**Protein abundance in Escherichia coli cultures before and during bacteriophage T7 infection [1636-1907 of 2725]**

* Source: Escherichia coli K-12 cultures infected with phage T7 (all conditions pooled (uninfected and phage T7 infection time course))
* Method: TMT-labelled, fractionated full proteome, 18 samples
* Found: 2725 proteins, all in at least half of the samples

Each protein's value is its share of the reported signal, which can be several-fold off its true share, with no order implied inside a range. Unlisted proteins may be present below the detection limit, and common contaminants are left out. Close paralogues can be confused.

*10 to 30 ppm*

| symbol | description |
| --- | --- |
| 11 | Tail tubular protein gp11 |
| 3.8 | Protein 3.8 |
| ahr | Aldehyde reductase Ahr |
| ampD | 1,6-anhydro-N-acetylmuramyl-L-alanine amidase AmpD |
| araC | Arabinose operon regulatory protein |
| aroL | Shikimate kinase 2 |
| ascB | 6-phospho-beta-glucosidase AscB |
| astC | Succinylornithine transaminase |
| astD | N-succinylglutamate 5-semialdehyde dehydrogenase |
| baeS | Signal transduction histidine-protein kinase BaeS |
| bcsE | Cyclic di-GMP binding protein BcsE |
| bdcR | HTH-type transcriptional repressor BdcR |
| bioD2 | ATP-dependent dethiobiotin synthetase BioD 2 |
| bolA | DNA-binding transcriptional regulator BolA |
| btuE | Thioredoxin/glutathione peroxidase BtuE |
| btuF | Vitamin B12-binding protein |
| btuR | Corrinoid adenosyltransferase |
| ccmE | Cytochrome c-type biogenesis protein CcmE |
| cdaR | Carbohydrate diacid regulator |
| chrR | Quinone reductase |
| copA | Copper-exporting P-type ATPase |
| csiE | Stationary phase-inducible protein CsiE |
| cspB | Cold shock-like protein CspB |
| cspG | Cold shock-like protein CspG |
| csrD | RNase E specificity factor CsrD |
| cueR | HTH-type transcriptional regulator CueR |
| curA | NADPH-dependent curcumin reductase |
| cusR | Transcriptional regulatory protein CusR |
| cydB | Cytochrome bd-I ubiquinol oxidase subunit 2 |
| cydC | Glutathione/L-cysteine transport system ATP-binding/permease protein CydC |
| cynR | HTH-type transcriptional regulator CynR |
| cysZ | Sulfate transporter CysZ |
| dauA | C4-dicarboxylic acid transporter DauA |
| dcuR | Transcriptional regulatory protein DcuR |
| dcuS | Sensor histidine kinase DcuS |
| dgcI | Probable diguanylate cyclase DgcI |
| dgoR | Galactonate operon transcriptional repressor |
| dicA | HTH-type transcriptional regulator DicA |
| dmsA | Dimethyl sulfoxide reductase DmsA |
| dpiA | Transcriptional regulatory protein DpiA |
| dppD | Dipeptide transport ATP-binding protein DppD |
| dppF | Dipeptide transport ATP-binding protein DppF |
| dsbB | Disulfide bond formation protein B |
| dtd | D-aminoacyl-tRNA deacylase |
| ebgA | Evolved beta-galactosidase subunit alpha |
| elaA | Protein ElaA |
| elyC | Envelope biogenesis factor ElyC |
| erfK | Probable L,D-transpeptidase ErfK/SrfK |
| etk | Tyrosine-protein kinase etk |
| eutE | Acetaldehyde dehydrogenase (acetylating) EutE |
| eutL | Bacterial microcompartment shell protein EutL |
| evgS | Sensor protein EvgS |
| fabR | HTH-type transcriptional repressor FabR |
| fadJ | Fatty acid oxidation complex subunit alpha |
| fdhD | Sulfur carrier protein FdhD |
| fdnH | Formate dehydrogenase, nitrate-inducible, iron-sulfur subunit |
| feoA | Fe(2+) transport protein A |
| fhuE | Hydroxamate siderophore receptor FhuE |
| fliF | Flagellar M-ring protein |
| fliL | Flagellar protein FliL |
| fsaA | Fructose-6-phosphate aldolase 1 |
| fucK | L-fuculokinase |
| fumD | Fumarase D |
| galP | Galactose-proton symporter |
| galS | HTH-type transcriptional regulator GalS |
| garD | Galactarate dehydratase (L-threo-forming) |
| ggaR | HTH-type transcriptional regulator GgaR |
| glaH | Glutarate 2-hydroxylase |
| glnL | Sensory histidine kinase/phosphatase NtrB |
| glrR | Transcriptional regulatory protein GlrR |
| gltL | Glutamate/aspartate import ATP-binding protein GltL |
| gluQ | Glutamyl-Q tRNA(Asp) synthetase |
| gmd | GDP-mannose 4,6-dehydratase |
| gntK | Thermoresistant gluconokinase |
| gudD | Glucarate dehydratase |
| hcxB | Hydroxycarboxylate dehydrogenase B |
| hda | DnaA regulatory inactivator Hda |
| hdfR | HTH-type transcriptional regulator HdfR |
| hemD | Uroporphyrinogen-III synthase |
| hemW | Heme chaperone HemW |
| hisI | Histidine biosynthesis bifunctional protein HisIE |
| hisP | Histidine/lysine/arginine/ornithine transport ATP-binding protein HisP |
| holB | DNA polymerase III subunit delta' |
| holC | DNA polymerase III subunit chi |
| hslJ | Heat shock protein HslJ |
| hypB | Hydrogenase maturation factor HypB |
| hypE | Carbamoyl dehydratase HypE |
| ilvY | HTH-type transcriptional regulator IlvY |
| insE1 | Transposase InsE for insertion sequence IS3A |
| iscX | Protein IscX |
| kdpE | KDP operon transcriptional regulatory protein KdpE |
| kduD | 2-dehydro-3-deoxy-D-gluconate 5-dehydrogenase |
| kgtP | Alpha-ketoglutarate permease |
| ldcC | Constitutive lysine decarboxylase |
| leuA | 2-isopropylmalate synthase |
| lgt | Phosphatidylglycerol--prolipoprotein diacylglyceryl transferase |
| lit | Cell death peptidase |
| lpxH | UDP-2,3-diacylglucosamine hydrolase |
| lsrR | Transcriptional regulator LsrR |
| lysR | Transcriptional activator protein LysR |
| malG | Maltose/maltodextrin transport system permease protein MalG |
| malI | Maltose regulon regulatory protein MalI |
| malX | PTS system maltose-specific EIICB component |
| malZ | Maltodextrin glucosidase |
| mazF | Endoribonuclease toxin MazF |
| menA | 1,4-dihydroxy-2-naphthoate octaprenyltransferase |
| menI | 1,4-dihydroxy-2-naphthoyl-CoA hydrolase |
| mepA | Penicillin-insensitive murein endopeptidase |
| mhpR | DNA-binding transcriptional activator MhpR |
| mlaB | Intermembrane phospholipid transport system binding protein MlaB |
| mltB | Membrane-bound lytic murein transglycosylase B |
| mngB | Mannosylglycerate hydrolase |
| moaE | Molybdopterin synthase catalytic subunit |
| modF | ABC transporter ATP-binding protein ModF |
| moeB | Molybdopterin-synthase adenylyltransferase |
| mqsA | Antitoxin MqsA |
| mraZ | Transcriptional regulator MraZ |
| mscM | Miniconductance mechanosensitive channel MscM |
| msrA | Peptide methionine sulfoxide reductase MsrA |
| msyB | Acidic protein MsyB |
| murJ | Lipid II flippase MurJ |
| murR | HTH-type transcriptional regulator MurR |
| nagK | N-acetyl-D-glucosamine kinase |
| nfrA | Bacteriophage adsorption protein A |
| nhaR | Transcriptional activator protein NhaR |
| nikA | Nickel-binding periplasmic protein |
| nirD | Nitrite reductase (NADH) small subunit |
| nlpE | Lipoprotein NlpE |
| nnr | Bifunctional NAD(P)H-hydrate repair enzyme Nnr |
| norR | Anaerobic nitric oxide reductase transcription regulator NorR |
| nudB | Dihydroneopterin triphosphate diphosphatase |
| ompN | Outer membrane porin N |
| oppC | Oligopeptide transport system permease protein OppC |
| paaK | Phenylacetate-coenzyme A ligase |
| paaX | Transcriptional repressor PaaX |
| paaY | Phenylacetic acid degradation protein PaaY |
| pabA | Aminodeoxychorismate synthase component 2 |
| pabC | Aminodeoxychorismate lyase |
| pdeI | Probable cyclic di-GMP phosphodiesterase PdeI |
| pdeK | Probable cyclic di-GMP phosphodiesterase PdeK |
| pdeN | Probable cyclic di-GMP phosphodiesterase PdeN |
| pdxI | Pyridoxine 4-dehydrogenase |
| pepE | Peptidase E |
| phoA | Alkaline phosphatase |
| phoB | Phosphate regulon transcriptional regulatory protein PhoB |
| phoE | Outer membrane porin PhoE |
| phoQ | Sensor protein PhoQ |
| phoR | Phosphate regulon sensor protein PhoR |
| pliG | Inhibitor of g-type lysozyme |
| potC | Spermidine/putrescine transport system permease protein PotC |
| pqiC | Intermembrane transport lipoprotein PqiC |
| prmC | Release factor glutamine methyltransferase |
| pspB | Phage shock protein B |
| pspC | Phage shock protein C |
| pspF | Psp operon transcriptional activator |
| psuG | Pseudouridine-5'-phosphate glycosidase |
| purK | N5-carboxyaminoimidazole ribonucleotide synthase |
| purN | Phosphoribosylglycinamide formyltransferase |
| puuR | HTH-type transcriptional regulator PuuR |
| radD | Putative DNA repair helicase RadD |
| rbbA | Ribosome-associated ATPase |
| rbsR | Ribose operon repressor |
| rclA | Probable pyridine nucleotide-disulfide oxidoreductase RclA |
| rcnR | Transcriptional repressor RcnR |
| recT | Protein RecT |
| rfaH | Transcription antitermination protein RfaH |
| rimK | Ribosomal protein bS6--L-glutamate ligase |
| rimL | Ribosomal-protein-serine acetyltransferase |
| rlmC | 23S rRNA (uracil(747)-C(5))-methyltransferase RlmC |
| rluA | Dual-specificity RNA pseudouridine synthase RluA |
| rnhA | Ribonuclease HI |
| rpiB | Ribose-5-phosphate isomerase B |
| rppH | RNA pyrophosphohydrolase |
| rsd | Regulator of sigma D |
| rsxB | Ion-translocating oxidoreductase complex subunit B |
| rsxE | Ion-translocating oxidoreductase complex subunit E |
| ruvA | Holliday junction branch migration complex subunit RuvA |
| ruvC | Crossover junction endodeoxyribonuclease RuvC |
| sanA | Protein SanA |
| sbcD | Nuclease SbcCD subunit D |
| secF | Protein translocase subunit SecF |
| sfsA | Sugar fermentation stimulation protein A |
| sgrR | HTH-type transcriptional regulator SgrR |
| sixA | Phosphohistidine phosphatase SixA |
| slp | Outer membrane protein Slp |
| smrB | Ribosome rescue factor SmrB |
| sodC | Superoxide dismutase [Cu-Zn] |
| srlA | PTS system glucitol/sorbitol-specific EIIC component |
| sufA | Iron-sulfur cluster assembly protein SufA |
| tadA | tRNA-specific adenosine deaminase |
| tapT | tRNA-uridine aminocarboxypropyltransferase |
| tcyN | L-cystine transport system ATP-binding protein TcyN |
| tcyP | L-cystine transporter TcyP |
| thiQ | Thiamine import ATP-binding protein ThiQ |
| treA | Periplasmic trehalase |
| treR | HTH-type transcriptional regulator TreR |
| trpC | Tryptophan biosynthesis protein TrpCF |
| tus | DNA replication terminus site-binding protein |
| uacR | Putative uric acid sigma-54-dependent transcriptional regulator UacR |
| uhpA | Transcriptional regulatory protein UhpA |
| uidA | Beta-glucuronidase |
| ulaC | Ascorbate-specific PTS system EIIA component |
| uspD | Universal stress protein D |
| uspG | Universal stress protein UP12 |
| uxaA | Altronate dehydratase |
| uxaB | Altronate oxidoreductase |
| xerD | Tyrosine recombinase XerD |
| xynR | HTH-type transcriptional regulator XynR |
| yacC | Uncharacterized protein YacC |
| yafD | UPF0294 protein YafD |
| yahF | Uncharacterized protein YahF |
| yahO | Uncharacterized protein YahO |
| ybaL | Putative cation/proton antiporter YbaL |
| ybdG | Mechanosensing system component YbdG |
| ybhB | UPF0098 protein YbhB |
| ybhF | Probable multidrug ABC transporter ATP-binding protein YbhF |
| ybjN | Uncharacterized protein YbjN |
| ybjT | Putative NAD(P)-binding protein YbjT |
| yccF | Inner membrane protein YccF |
| yceB | Uncharacterized lipoprotein YceB |
| ycgJ | Uncharacterized protein YcgJ |
| ycgM | Oxaloacetate tautomerase YcgM |
| ychJ | UPF0225 protein YchJ |
| yciU | Putative double-stranded DNA mimic protein YciU |
| ydbL | Probable chaperone-like protein YdbL |
| ydcF | Protein YdcF |
| ydcI | Uncharacterized HTH-type transcriptional regulator YdcI |
| ydcL | Uncharacterized lipoprotein YdcL |
| ydeN | Uncharacterized sulfatase YdeN |
| ydhJ | Uncharacterized protein YdhJ |
| yeaO | Uncharacterized protein YeaO |
| yeaY | Uncharacterized lipoprotein YeaY |
| yebY | Uncharacterized protein YebY |
| yecM | Protein YecM |
| yegP | UPF0339 protein YegP |
| yehZ | Glycine betaine-binding protein YehZ |
| yeiG | S-formylglutathione hydrolase YeiG |
| yejA | Uncharacterized protein YejA |
| yfbR | 5'-deoxynucleotidase YfbR |
| yfcH | Epimerase family protein YfcH |
| yfeY | Uncharacterized protein YfeY |
| yfiC | tRNA1(Val) (adenine(37)-N6)-methyltransferase |
| yfjD | UPF0053 inner membrane protein YfjD |
| ygeA | Broad specificity amino-acid racemase YgeA |
| yggU | UPF0235 protein YggU |
| yghA | Uncharacterized oxidoreductase YghA |
| ygiB | UPF0441 protein YgiB |
| ygjK | Glucosidase YgjK |
| ygjR | Uncharacterized oxidoreductase YgjR |
| yhhM | Uncharacterized protein YhhM |
| yidR | Uncharacterized protein YidR |
| yieE | Uncharacterized protein YieE |
| yigI | Medium/long-chain acyl-CoA thioesterase YigI |
| yigZ | IMPACT family member YigZ |
| yihL | Uncharacterized HTH-type transcriptional regulator YihL |
| yiiS | UPF0381 protein YiiS |
| yjgR | Uncharacterized protein YjgR |
| yjiX | Uncharacterized protein YjiX |
| yjjJ | Toxin YjjJ |
| ykgE | Uncharacterized protein YkgE |
| ykgG | Uncharacterized protein YkgG |
| ylaC | Inner membrane protein YlaC |
| ymgD | Uncharacterized protein YmgD |
| ymgG | UPF0757 protein YmgG |
| yniB | Uncharacterized protein YniB |
| ypfH | Esterase YpfH |
| yqeB | Uncharacterized protein YqeB |
| yqeF | Probable acetyl-CoA acetyltransferase |
| yqhC | HTH-type transcriptional regulator YqhC |
| ytfQ | Galactofuranose-binding protein YtfQ |
| zntB | Zinc transport protein ZntB |
| zraR | Transcriptional regulatory protein ZraR |